ZEAMMB73_Zm00001d027896 (Proteasome subunit alpha type), Zea mays

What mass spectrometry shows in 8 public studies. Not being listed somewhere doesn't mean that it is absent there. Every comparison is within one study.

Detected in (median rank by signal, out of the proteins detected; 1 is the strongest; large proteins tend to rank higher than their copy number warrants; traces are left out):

root; #240 of 1600 (2 studies, 140 to 330)
root (Zea mays with Herbaspirillum seropedicae); #460 of 1000 (1 study)
leaf; #600 of 1500 (3 studies, 360 to 670)

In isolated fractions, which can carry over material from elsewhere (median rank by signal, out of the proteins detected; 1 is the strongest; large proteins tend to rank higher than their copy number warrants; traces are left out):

root apoplast, apoplastic fluid; #160 of 1200 (1 study)

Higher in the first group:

callus induced from immature embryo (one month) vs immature embryo — callus induced in culture from immature zygotic embryos of maize Tuxpeño VS-535 vs immature zygotic embryos of maize Tuxpeño VS-535 — 2.4× (n=3)